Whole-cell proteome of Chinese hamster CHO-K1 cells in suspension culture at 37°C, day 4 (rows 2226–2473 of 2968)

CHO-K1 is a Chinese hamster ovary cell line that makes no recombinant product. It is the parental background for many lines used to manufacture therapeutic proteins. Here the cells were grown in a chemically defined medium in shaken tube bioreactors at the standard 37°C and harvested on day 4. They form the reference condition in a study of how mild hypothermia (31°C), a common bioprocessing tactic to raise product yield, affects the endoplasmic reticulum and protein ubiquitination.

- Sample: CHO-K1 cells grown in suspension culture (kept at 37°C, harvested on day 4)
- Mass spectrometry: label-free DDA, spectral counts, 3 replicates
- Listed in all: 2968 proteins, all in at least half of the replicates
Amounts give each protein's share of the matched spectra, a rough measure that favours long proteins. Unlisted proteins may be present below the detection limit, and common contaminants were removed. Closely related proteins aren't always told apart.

Adnp (Activity dependent neuroprotector homeobox): 89 ppm; I79_017697 (NEDD8-conjugating enzyme Ubc12): 89 ppm; Eml3 (Echinoderm microtubule-associated protein-like 3): 89 ppm; I79_008643 (EH domain-binding protein 1): 88 ppm; Cc2d1b (Coiled-coil and C2 domain containing 1B): 88 ppm; Epha2 (Ephrin type-A receptor 2): 88 ppm; Fuca1 (Alpha-L-fucosidase): 88 ppm; I79_025411 (Alpha-1,4 glucan phosphorylase): 88 ppm; I79_017884 (ATP synthase subunit f, mitochondrial): 88 ppm; Arhgef7 (Rho guanine nucleotide exchange factor): 88 ppm; I79_015057 (Procollagen-lysine,2-oxoglutarate 5-dioxygenase 2): 88 ppm; LOC103158544 (N-terminal amino-acid N(alpha)-acetyltransferase NatA): 88 ppm; Trmt1 (tRNA (guanine(26)-N(2))-dimethyltransferase): 88 ppm; Pomp (Proteasome maturation protein): 88 ppm; I79_001470 (Non-specific serine/threonine protein kinase): 88 ppm; I79_008613 (NADH dehydrogenase [ubiquinone] 1 alpha subcomplex subunit 5): 88 ppm; Ddx49 (Putative ATP-dependent RNA helicase DDX49): 88 ppm; Nop16 (Nucleolar protein 16): 88 ppm; I79_024605 (Glucosamine-6-phosphate isomerase): 88 ppm; Stxbp3 (Syntaxin-binding protein 3): 88 ppm.
I79_014152 (Ribonuclease H2 subunit B): 88 ppm; I79_003484 (Putative cytosolic iron-sulfur protein assembly protein CIAO1): 88 ppm; I79_015863 (Fibroblast growth factor): 88 ppm; I79_010149 (COP9 signalosome complex subunit 3): 88 ppm; I79_006063 (Cell division cycle and apoptosis regulator protein 1): 88 ppm; I79_006093 (Protein LTV1-like): 88 ppm; I79_012608 (2,4-dienoyl-CoA reductase, mitochondrial): 88 ppm; I79_023811 (Beta-arrestin-1): 88 ppm; I79_013987 (V-type proton ATPase subunit H): 88 ppm; Afap1 (Actin filament-associated protein 1): 88 ppm; Btf3l4 (Transcription factor BTF3): 88 ppm; I79_020269 (EGF-containing fibulin-like extracellular matrix protein 1): 88 ppm; Crnkl1 (Crooked neck-like protein 1): 88 ppm; Rpp38 (Ribonuclease P protein subunit p38): 88 ppm; Zhx1 (Zinc fingers and homeoboxes protein 1): 88 ppm; Chtf8 (Chromosome transmission fidelity protein 8-like): 87 ppm; I79_017658 (Sulfatase-modifying factor 2): 87 ppm; Vps28 (Vacuolar protein sorting-associated protein 28 homolog): 87 ppm; Cep72 (Centrosomal protein of 72 kDa): 87 ppm; Hddc3 (HD domain-containing protein 3): 87 ppm.
I79_015559 (Translation initiation factor eIF-2B subunit alpha): 87 ppm; I79_017750 (Plexin-B2): 87 ppm; I79_018541 (TRIO and F-actin-binding protein): 87 ppm; Shoc2 (Leucine-rich repeat protein SHOC-2): 87 ppm; I79_020077 (YLP motif-containing protein 1): 87 ppm; I79_020621 (Nucleolar protein 6): 87 ppm; I79_022396 (Thyroid receptor-interacting protein 11): 87 ppm; Pola2 (DNA polymerase alpha subunit B): 87 ppm; H671_3g8975 (Zinc finger protein 330): 87 ppm; I79_001208 (Replication factor C subunit 5): 87 ppm; Osbpl9 (Oxysterol-binding protein): 87 ppm; I79_002493 (Translocation protein SEC63-like): 87 ppm; H671_3g9181 (THO complex subunit 3): 87 ppm; Gnl3l (Guanine nucleotide-binding protein-like 3-like protein): 87 ppm; Dcaf8 (WD repeat-containing protein 42A): 87 ppm; Cstf1 (Cleavage stimulation factor subunit 1): 87 ppm; I79_016397 (Polycystic kidney disease 2-like 1 protein): 87 ppm; DOHH (Deoxyhypusine hydroxylase): 87 ppm; I79_021796 (Interferon-inducible protein): 87 ppm; Agpat4 (1-acyl-sn-glycerol-3-phosphate acyltransferase delta): 87 ppm.
Med1 (Mediator of RNA polymerase II transcription subunit 1): 87 ppm; I79_000638 (Choline-phosphate cytidylyltransferase A): 87 ppm; Nudt12 (Peroxisomal NADH pyrophosphatase NUDT12): 87 ppm; Urod (Uroporphyrinogen decarboxylase): 87 ppm; Hykk (Aminoglycoside phosphotransferase domain-containing protein 1): 87 ppm; I79_015012 (Cullin-associated NEDD8-dissociated protein 2): 87 ppm; Pogz (Pogo transposable element with ZNF domain): 87 ppm; I79_006356 (DNA ligase 1): 87 ppm; I79_008314 (SWI/SNF-related matrix-associated actin-dependent regulator of chromatin subfamily D member 2): 87 ppm; I79_009136 (Nucleotide exchange factor SIL1): 87 ppm; I79_009516 (Synaptosomal-associated protein 29): 87 ppm; I79_018768 (Retinal dehydrogenase 1): 87 ppm; I79_014789 (Niban-like protein 1): 87 ppm; I79_016437 (Helicase SKI2W): 87 ppm; I79_014634 (F-box only protein 6): 87 ppm; I79_015119 (Insulin-like growth factor 2 mRNA-binding protein 3): 87 ppm; Cpsf3 (Cleavage and polyadenylation specificity factor subunit 3): 87 ppm; Ecd (Protein SGT1-like): 85 ppm; I79_002227 (Vesicle-associated membrane protein-associated protein B): 85 ppm; Gmppa (Mannose-1-phosphate guanyltransferase alpha): 85 ppm.
Xrn1 (5'-3' exoribonuclease 1): 85 ppm; Ate1 (Arginyl-tRNA--protein transferase 1): 85 ppm; Ralbp1 (RalA-binding protein 1): 85 ppm; I79_017470 (Selenocysteine lyase): 85 ppm; I79_019708 (Bis(5'-nucleosyl)-tetraphosphatase [asymmetrical]): 85 ppm; I79_002028 (Huntingtin protein): 85 ppm; Cnot9 (Cell differentiation protein RCD1-like): 85 ppm; I79_023849 (Protein fat-free-like): 85 ppm; I79_021308 (Rap1 GTPase-GDP dissociation stimulator 1): 85 ppm; Pdk3 ([Pyruvate dehydrogenase [lipoamide]] kinase isozyme 3, mitochondrial): 85 ppm; I79_024581 (Exocyst complex component 3): 85 ppm; I79_007438 (Follistatin-related protein 1): 78 ppm; I79_009156 (Receptor expression-enhancing protein): 78 ppm; I79_016688 (RNA-binding protein NOB1): 78 ppm; Ctnna1 (Catenin alpha-1): 78 ppm; I79_023127 (Prothymosin alpha): 78 ppm; I79_009065 (Kelch-like protein 22): 76 ppm; I79_005935 (Fibronectin type III domain-containing protein 3B): 76 ppm; Poglut2 (KDEL motif-containing protein 1): 76 ppm; Ntmt1 (Methyltransferase-like protein 11A): 76 ppm.
I79_000610 (Arf-GAP with coiled-coil, ANK repeat and PH domain-containing protein 2): 76 ppm; I79_006172 (Leucyl-cystinyl aminopeptidase): 76 ppm; I79_005379 (Tropomyosin alpha-1 chain): 76 ppm; I79_024205 (Long-chain-fatty-acid--CoA ligase 3): 76 ppm; Ppig (Peptidyl-prolyl cis-trans isomerase G): 76 ppm; Lacc1 (Purine nucleoside phosphorylase LACC1): 76 ppm; I79_005786 (Serine palmitoyltransferase 2): 76 ppm; I79_019691 (Cytochrome c oxidase subunit 5A, mitochondrial): 76 ppm; I79_024278 (Protein transport protein Sec24D): 76 ppm; I79_005264 (Ras-related protein Rab-21): 76 ppm; I79_019604 (39S ribosomal protein L53, mitochondrial): 76 ppm; I79_004852 (Kinesin-like protein KIF14): 76 ppm; Adi1 (1,2-dihydroxy-3-keto-5-methylthiopentene dioxygenase): 76 ppm; I79_004280 (Actin-related protein 2/3 complex subunit 3): 76 ppm; I79_004066 (Vesicle transport through interaction with t-SNAREs-like 1B): 76 ppm; Hirip3 (HIRA-interacting protein 3): 76 ppm; Tlk1 (Serine/threonine-protein kinase tousled-like 1): 76 ppm; I79_006265 (Endonuclease domain-containing 1 protein): 76 ppm; I79_014562 (Uracil phosphoribosyltransferase): 76 ppm; I79_002511 (NEDD9-interacting protein with calponin-likey and LIM domains): 76 ppm.
I79_011362 (Polypeptide N-acetylgalactosaminyltransferase): 76 ppm; I79_007544 (Histone-lysine N-methyltransferase): 76 ppm; Shc1 (SHC-transforming protein 1): 76 ppm; I79_008123 (Putative tumor suppressor protein MN1): 76 ppm; Churc1 (Protein farnesyltransferase subunit beta): 76 ppm; Pelo (Protein pelota homolog): 76 ppm; I79_009837 (Rapamycin-insensitive companion of mTOR): 76 ppm; Gid8 (GID complex subunit 8): 76 ppm; I79_025117 (Metastasis suppressor protein 1): 76 ppm; Tmem30a (Cell cycle control protein): 76 ppm; Cggbp1 (CGG triplet repeat-binding protein 1): 76 ppm; I79_016844 (60S ribosomal protein L7a): 76 ppm; I79_012377 (Long-chain-fatty-acid--CoA ligase 4): 76 ppm; Ccnh (Cyclin-H): 76 ppm; I79_006311 (Syntaxin-6): 76 ppm; I79_017141 (BMP-2-inducible protein kinase): 75 ppm; I79_014650 (Parafibromin): 75 ppm; I79_009996 (Motile sperm domain-containing protein 2): 75 ppm; I79_017234 (Sodium/potassium/calcium exchanger 4): 75 ppm; I79_003917 (FAS-associated factor 2): 75 ppm.
I79_003878 (Histone H2A): 75 ppm; Dnaaf10 (WD repeat-containing protein 92): 75 ppm; Cdk9 (Cell division protein kinase 9): 75 ppm; I79_025248 (Protein phosphatase methylesterase 1): 75 ppm; Nosip (Nitric oxide synthase-interacting protein): 75 ppm; I79_016905 (Dihydrolipoyllysine-residue succinyltransferase component of 2-oxoglutarate dehydrogenase complex, mitochondrial): 75 ppm; Ndufb5 (NADH dehydrogenase [ubiquinone] 1 beta subcomplex subunit 5): 75 ppm; Recql (ATP-dependent DNA helicase): 75 ppm; Znf593 (Zinc finger protein 593): 75 ppm; Tpx2 (Targeting protein for Xklp2): 75 ppm; LOC113838832 (Chromatin target of PRMT1 protein isoform X2): 75 ppm; I79_011130 (Peptidyl-prolyl cis-trans isomerase): 75 ppm; LOC100752553 (Dehydrogenase/reductase SDR family member 7): 75 ppm; I79_011171 (Alpha-methylacyl-CoA racemase): 75 ppm; I79_023431 (Polypyrimidine tract-binding protein 1): 75 ppm; Ppt1 (Palmitoyl-protein thioesterase 1): 75 ppm; Tma16 (UPF0534 protein C4orf43-like): 75 ppm; H671_1g1127 (Voltage-dependent calcium channel subunit alpha-2/delta-1): 75 ppm; Ppfia1 (Liprin-alpha-1): 75 ppm; Wdr70 (WD repeat-containing protein 70): 75 ppm.
Wdr48 (WD repeat-containing protein 48): 75 ppm; I79_002013 (BRCA1-A complex subunit BRE): 75 ppm; I79_001729 (Aldehyde dehydrogenase): 75 ppm; I79_001845 (Geranylgeranyl transferase type-2 subunit beta): 75 ppm; I79_024026 (ATP-dependent DNA helicase 2 subunit 1): 75 ppm; Sec11a (Signal peptidase complex catalytic subunit SEC11): 75 ppm; Src (Tyrosine-protein kinase): 75 ppm; I79_009307 (Putative hydroxypyruvate isomerase): 75 ppm; I79_007409 (Protein VAC14-like): 74 ppm; Gcdh (Glutaryl-CoA dehydrogenase): 74 ppm; Eipr1 (Protein TSSC1): 74 ppm; I79_005459 (SPARC): 74 ppm; I79_015881 (CUE domain-containing protein 2): 74 ppm; I79_006061 (ATP-dependent RNA helicase DDX50): 74 ppm; I79_017464 (Integrin-linked kinase-associated serine/threonine phosphatase 2C): 74 ppm; Raf1 (RAF proto-oncogene serine/threonine-protein kinase): 74 ppm; Lsm1 (U6 snRNA-associated Sm-like protein LSm1): 74 ppm; I79_000883 (Ras-specific guanine nucleotide-releasing factor 1): 74 ppm; I79_003729 (Protein fto): 74 ppm; I79_023382 (Zinc finger protein 638): 74 ppm.
Chd8 (Chromodomain-helicase-DNA-binding protein 8): 74 ppm; Emc8 (ER membrane protein complex subunit 8): 74 ppm; I79_023780 (ADP-ribosylation factor-binding protein GGA2): 74 ppm; I79_020398 (Long-chain fatty acid transport protein 4): 74 ppm; Gtf3c5 (General transcription factor 3C polypeptide 5): 74 ppm; I79_025322 (Rho GTPase-activating protein 18): 73 ppm; LOC100755423 (UDP-glucuronosyltransferase): 73 ppm; I79_012560 (Glucosamine--fructose-6-phosphate aminotransferase [isomerizing] 2): 73 ppm; Gtf3c4 (General transcription factor 3C polypeptide 4): 73 ppm; H671_4g11745 (DNA-directed RNA polymerases I and III subunit RPAC2): 73 ppm; I79_004279 (Actin-related protein 2/3 complex subunit 3): 73 ppm; Asl (Argininosuccinate lyase): 73 ppm; I79_020946 (Protein furry-like-like): 73 ppm; I79_017766 (UPF0468 protein C16orf80-like): 73 ppm; I79_020860 (Ubiquitin carboxyl-terminal hydrolase 19): 73 ppm; I79_017859 (A-kinase anchor protein 13): 73 ppm; H671_3g10081 (RNA binding motif protein 4): 73 ppm; I79_019962 (Wiskott-Aldrich syndrome protein family member 2): 73 ppm; Timm10b (Mitochondrial import inner membrane translocase subunit Tim9 B): 73 ppm; I79_018607 (Protein FAM26D): 73 ppm.
I79_013619 (Differentially expressed in FDCP 6): 73 ppm; I79_021374 (Calcium-binding mitochondrial carrier protein SCaMC-1): 73 ppm; I79_016901 (Myc-induced nuclear antigen): 73 ppm; I79_025709 (Calcium-binding and coiled-coil domain-containing protein 1): 73 ppm; LOC100771038 (Endothelin-converting enzyme 2): 73 ppm; I79_018654 (Carnitine O-palmitoyltransferase 1, liver isoform): 73 ppm; I79_024681 (cAMP-regulated phosphoprotein 19): 73 ppm; I79_018722 (Nicotinate phosphoribosyltransferase): 73 ppm; I79_021501 (Caseinolytic peptidase B protein-like): 73 ppm; I79_001896 (Protein KTI12-like): 73 ppm; Mtif2 (Translation initiation factor IF-2, mitochondrial): 73 ppm; I79_009877 (ADP-ribosylation factor GTPase-activating protein 1): 73 ppm; I79_008723 (Leucine-rich repeat-containing protein 16A): 73 ppm; Madd (MAP kinase-activating death domain protein): 73 ppm; I79_001225 (Ras-related protein Rab-35): 73 ppm; I79_008989 (KRR1 small subunit processome component-like): 73 ppm; I79_001324 (NHL repeat-containing protein 1): 73 ppm; I79_001571 (Thyroid adenoma-associated protein): 73 ppm; Glmp (Glycosylated lysosomal membrane protein): 73 ppm; I79_009654 (Cell division cycle protein 27-like): 73 ppm.
I79_003819 (RNA polymerase II-associated protein 1): 73 ppm; Fdft1 (Squalene synthase): 73 ppm; I79_010131 (Guanylate kinase): 73 ppm; I79_014308 (mRNA turnover protein 4-like): 73 ppm; I79_010306 (Translocation protein SEC62): 73 ppm; Mmab (Cob(I)yrinic acid a,c-diamide adenosyltransferase, mitochondrial): 73 ppm; I79_010570 (FCH domain only protein 2): 73 ppm; I79_010857 (DNA-directed RNA polymerase subunit): 73 ppm; Snf8 (Vacuolar-sorting protein SNF8): 73 ppm; I79_011222 (Cold shock domain-containing protein E1): 73 ppm; Tomm20 (CRIGR Mitochondrial import receptor subunit TOM20-like): 73 ppm; Hexim1 (Protein HEXIM1): 73 ppm; Tmem263 (UPF0444 transmembrane protein C12orf23-like): 73 ppm; I79_013607 (Peroxisomal carnitine O-octanoyltransferase): 73 ppm; I79_008395 (Trans-2,3-enoyl-CoA reductase): 73 ppm; Gtf2h1 (General transcription factor IIH subunit 1): 73 ppm; I79_007998 (Metaxin-1): 73 ppm; I79_006481 (Sodium/potassium-transporting ATPase subunit alpha-2): 73 ppm; I79_005059 (Cation-transporting ATPase): 73 ppm; Casp8 (Caspase-8): 73 ppm.
I79_018305 (60S ribosomal protein L18): 73 ppm; I79_004581 (Histone-lysine N-methyltransferase): 73 ppm; H671_1g2915 (Guanine nucleotide-binding protein subunit beta-4): 73 ppm; I79_005323 (Thymidylate kinase): 73 ppm; I79_005649 (KLRAQ motif-containing protein 1): 73 ppm; I79_005750 (Mitochondrial import inner membrane translocase subunit Tim8 A): 73 ppm; I79_013994 (Splicing factor, arginine/serine-rich 7): 73 ppm; Hmgcs2 (3-hydroxy-3-methylglutaryl coenzyme A synthase): 73 ppm.